## tbrg4 – Transforming growth factor beta regulator 4 in Danio rerio [E7F3K7]

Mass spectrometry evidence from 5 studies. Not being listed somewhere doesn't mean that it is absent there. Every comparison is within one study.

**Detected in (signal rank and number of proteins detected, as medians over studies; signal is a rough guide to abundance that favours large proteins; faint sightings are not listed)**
- ventricle	rank 1700 of 5000 (1 study)
- atrium	rank 2200 of 5300 (1 study)
- larva	rank 3300 of 6000 (1 study)
- larval trunk	rank 3300 of 5700 (1 study)
- PAC2 cells	rank 3700 of 6400 (1 study)
- embryo	rank 4200 of 7700 (1 study)